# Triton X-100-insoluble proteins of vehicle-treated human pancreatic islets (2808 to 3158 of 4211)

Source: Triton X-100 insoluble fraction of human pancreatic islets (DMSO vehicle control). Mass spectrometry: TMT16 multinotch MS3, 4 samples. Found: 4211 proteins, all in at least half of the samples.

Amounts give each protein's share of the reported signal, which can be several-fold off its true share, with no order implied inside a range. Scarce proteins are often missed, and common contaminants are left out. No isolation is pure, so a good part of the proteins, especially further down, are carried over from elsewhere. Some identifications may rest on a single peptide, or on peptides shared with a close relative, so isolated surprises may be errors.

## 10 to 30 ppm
ADK [P55263]
ANGPTL2 [Q9UKU9]
AOC3 [Q16853]
APOL2 [Q9BQE5]
ARMC8 [Q8IUR7]
CA11 [O75493]
CCPG1 [Q9ULG6]
CD2AP [Q9Y5K6]
CORO2A [Q92828]
CPNE1 [Q99829]
CRP [P02741]
CTSZ [Q9UBR2]
DCUN1D3 [Q8IWE4]
DDX28 [Q9NUL7]
DHRS4 [Q9BTZ2]
DTX3L [Q8TDB6]
EML2 [O95834]
FAM186B [Q8IYM0]
GALC [P54803]
GHITM [Q9H3K2]
GID8 [Q9NWU2]
GMDS [O60547]
GNA12 [Q03113]
GRHPR [Q9UBQ7]
H2BC18 [Q5QNW6]
HGS [O14964]
KMT2B [Q9UMN6]
LRP1 [Q07954]
LSG1 [Q9H089]
MIA3 [Q5JRA6]
MIB1 [Q86YT6]
MIDEAS [Q6PJG2]
MRM3 [Q9HC36]
MRPL12 [P52815]
MRPL47 [Q9HD33]
MRPS14 [O60783]
MRPS7 [Q9Y2R9]
MTA3 [Q9BTC8]
N4BP2L2 [Q92802]
NBR1 [Q14596]
NKTR [P30414]
NOL4 [O94818]
NRF1 [Q16656]
P3H3 [Q8IVL6]
PACSIN2 [Q9UNF0]
PDS5A [Q29RF7]
PGLS [O95336]
PIBF1 [Q8WXW3]
PSMB10 [P40306]
PSMB6 [P28072]
PTK7 [Q13308]
PTPA [Q15257]
RBPJ [Q06330]
REPS1 [Q96D71]
RNF40 [O75150]
RSBN1L [Q6PCB5]
SEC63 [Q9UGP8]
SFSWAP [Q12872]
SFXN1 [Q9H9B4]
SLC35B2 [Q8TB61]
SPOP [O43791]
SRSF12 [Q8WXF0]
STX5 [Q13190]
SUSD2 [Q9UGT4]
TMED8 [Q6PL24]
TRIM56 [Q9BRZ2]
TRIP4 [Q15650]
TSN [Q15631]
VRK2 [Q86Y07]
WASHC4 [Q2M389]
YEATS2 [Q9ULM3]
ZCCHC3 [Q9NUD5]
ZNF280D [Q6N043]

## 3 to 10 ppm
AAK1 [Q2M2I8]
ABCC8 [Q09428]
ABR [Q12979]
ACBD5 [Q5T8D3]
ACOT2 [P49753]
AFP [P02771]
AKR7L [Q8NHP1]
ALDH4A1 [P30038]
ALG5 [Q9Y673]
AMOT [Q4VCS5]
ANKRD17 [O75179]
ANP32E [Q9BTT0]
ANXA1 [P04083]
APOBEC3C [Q9NRW3]
APTX [Q7Z2E3]
AQP1 [P29972]
ARAF [P10398]
ARF5 [P84085]
ARHGAP24 [Q8N264]
ARHGEF12 [Q9NZN5]
ARID4A [P29374]
ARMC10 [Q8N2F6]
ARRB1 [P49407]
ASH1L [Q9NR48]
ATP5ME [P56385]
BAG4 [O95429]
BASP1 [P80723]
BAZ2B [Q9UIF8]
BCKDHA [P12694]
BCKDHB [P21953]
BUD23 [O43709]
BZW2 [Q9Y6E2]
C14orf93 [Q9H972]
CABIN1 [Q9Y6J0]
CAPNS1 [P04632]
CCDC124 [Q96CT7]
CCDC137 [Q6PK04]
CCDC47 [Q96A33]
CDC42EP1 [Q00587]
CELA3A [P09093]
CEP170B [Q9Y4F5]
CEP68 [Q76N32]
CFTR [P13569]
CLCN3 [P51790]
CLDN3 [O15551]
CLPB [Q9H078]
CLPS [P04118]
CLPX [O76031]
CNBP [P62633]
CNNM3 [Q8NE01]
COL14A1 [Q05707]
COMMD4 [Q9H0A8]
COPS6 [Q7L5N1]
COPS8 [Q99627]
CRAT [P43155]
CRYZ [Q08257]
CSNK1G2 [P78368]
CUTA [O60888]
CYP51A1 [Q16850]
DBNL [Q9UJU6]
DCUN1D1 [Q96GG9]
DENND2D [Q9H6A0]
DHX16 [O60231]
DHX33 [Q9H6R0]
DMBT1 [Q9UGM3]
DRG1 [Q9Y295]
DVL3 [Q92997]
DYNLT1 [P63172]
DYNLT3 [P51808]
EIF3F [O00303]
EIF3K [Q9UBQ5]
EIF3M [Q7L2H7]
EIF4E2 [O60573]
EMC1 [Q8N766]
ENO2 [P09104]
ERICH5 [Q6P6B1]
ERLEC1 [Q96DZ1]
ETFRF1 [Q6IPR1]
ETV6 [P41212]
EXOC1 [Q9NV70]
F2 [P00734]
FAM3B [P58499]
FBXW11 [Q9UKB1]
FIS1 [Q9Y3D6]
FMNL3 [Q8IVF7]
FRZB [Q92765]
GBF1 [Q92538]
GCH1 [P30793]
GCLM [P48507]
GHDC [Q8N2G8]
GK [P32189]
GMPPB [Q9Y5P6]
GNL1 [P36915]
GOT2 [P00505]
GPATCH4 [Q5T3I0]
GRPEL1 [Q9HAV7]
GSK3B [P49841]
GTF2H4 [Q92759]
GYS1 [P13807]
HEXIM1 [O94992]
HLA-DRA [P01903]
HSPA4L [O95757]
HSPB8 [Q9UJY1]
ICA1 [Q05084]
IGF2R [P11717]
IGFBP3 [P17936]
IL12A [P29459]
INSM1 [Q01101]
INTS10 [Q9NVR2]
ITCH [Q96J02]
KCNAB2 [Q13303]
KCTD18 [Q6PI47]
KDM5A [P29375]
KPNA2 [P52292]
LOXL2 [Q9Y4K0]
LPCAT3 [Q6P1A2]
LRPAP1 [P30533]
LTBP1 [Q14766]
LTBP2 [Q14767]
MAFF [Q9ULX9]
MAN1B1 [Q9UKM7]
MAN1C1 [Q9NR34]
MAP2K1 [Q02750]
MAP7D3 [Q8IWC1]
MAPK1 [P28482]
MAVS [Q7Z434]
MAX [P61244]
MCC [P23508]
ME2 [P23368]
MEAK7 [Q6P9B6]
MED14 [O60244]
MED8 [Q96G25]
MGA [Q8IWI9]
MRPL23 [Q16540]
MRPL27 [Q9P0M9]
MRPS2 [Q9Y399]
MTCL2 [O94964]
MTMR11 [A4FU01]
NAXD [Q8IW45]
NCEH1 [Q6PIU2]
NDUFV3 [P56181]
NELFA [Q9H3P2]
NEPRO [Q6NW34]
NFYB [P25208]
NKAPL [Q5M9Q1]
NPM3 [O75607]
NUDC [Q9Y266]
NUMB [P49757]
OBSL1 [O75147]
OCC1 [Q8TAD7]
ODR4 [Q5SWX8]
OPCML [Q14982]
PAFAH1B2 [P68402]
PAICS [P22234]
PAIP1 [Q9H074]
PANK4 [Q9NVE7]
PARP9 [Q8IXQ6]
PCBD1 [P61457]
PDE12 [Q6L8Q7]
PDE8A [O60658]
PEX5 [P50542]
PGAP1 [Q75T13]
PGM1 [P36871]
PHKB [Q93100]
PLOD2 [O00469]
PLSCR1 [O15162]
PLXNB2 [O15031]
PNPLA7 [Q6ZV29]
PNPT1 [Q8TCS8]
PPP1R12B [O60237]
PREB [Q9HCU5]
PREP [P48147]
PRKAA1 [Q13131]
PRKAG1 [P54619]
PRPS2 [P11908]
PTHLH [P12272]
PTMS [P20962]
PTP4A1 [Q93096]
PTPRE [P23469]
PTPRF [P10586]
PUM2 [Q8TB72]
PWWP3A [Q2TAK8]
PXN [P49023]
PYCR1 [P32322]
QARS1 [P47897]
RAB11FIP5 [Q9BXF6]
RABL3 [Q5HYI8]
RAP2A [P10114]
RASIP1 [Q5U651]
RBM26 [Q5T8P6]
RBM33 [Q96EV2]
RBM4B [Q9BQ04]
RIOX2 [Q8IUF8]
RMDN2 [Q96LZ7]
RPP38 [P78345]
RTCA [O00442]
RTF1 [Q92541]
RUNDC3A [Q59EK9]
SBDS [Q9Y3A5]
SCMH1 [Q96GD3]
SCO2 [O43819]
SCYL2 [Q6P3W7]
SDHB [P21912]
SEC23A [Q15436]
SEC62 [Q99442]
SERPINE1 [P05121]
SETX [Q7Z333]
SFXN3 [Q9BWM7]
SH3GLB1 [Q9Y371]
SHTN1 [A0MZ66]
SLC25A16 [P16260]
SLC30A7 [Q8NEW0]
SLC4A1AP [Q9BWU0]
SLCO2A1 [Q92959]
SLIT1 [O75093]
SMARCD1 [Q96GM5]
SNX6 [Q9UNH7]
SPART [Q8N0X7]
SPECC1 [Q5M775]
SPOCK3 [Q9BQ16]
SREK1 [Q8WXA9]
SRM [P19623]
SRPK1 [Q96SB4]
SSNA1 [O43805]
ST18 [O60284]
STK25 [O00506]
STON2 [Q8WXE9]
STXBP3 [O00186]
SUMF2 [Q8NBJ7]
SUZ12 [Q15022]
SYT11 [Q9BT88]
TACC1 [O75410]
TACSTD2 [P09758]
TAF3 [Q5VWG9]
TAF5 [Q15542]
TAF7 [Q15545]
TERF1 [P54274]
TGFB1I1 [O43294]
THAP11 [Q96EK4]
TIMP2 [P16035]
TINF2 [Q9BSI4]
TM9SF4 [Q92544]
TMEM11 [P17152]
TMEM205 [Q6UW68]
TMEM263 [Q8WUH6]
TMX4 [Q9H1E5]
TNPO2 [O14787]
TNS2 [Q63HR2]
TPRN [Q4KMQ1]
TRIM41 [Q8WV44]
TRIP11 [Q15643]
TRIP6 [Q15654]
TSG101 [Q99816]
TTC7B [Q86TV6]
TUBGCP2 [Q9BSJ2]
TUBGCP3 [Q96CW5]
TXNDC12 [O95881]
UAP1L1 [Q3KQV9]
UBE2M [P61081]
UBE2N [P61088]
UBN1 [Q9NPG3]
UGGT2 [Q9NYU1]
UIMC1 [Q96RL1]
UPF3B [Q9BZI7]
UTP23 [Q9BRU9]
VASP [P50552]
VPS13C [Q709C8]
VTI1B [Q9UEU0]
WDR89 [Q96FK6]
XPR1 [Q9UBH6]
YPEL5 [P62699]
ZDHHC5 [Q9C0B5]
ZFP37 [Q9Y6Q3]
ZHX3 [Q9H4I2]
ZMAT5 [Q9UDW3]
ZNF292 [O60281]
ZNF318 [Q5VUA4]
ZYX [Q15942]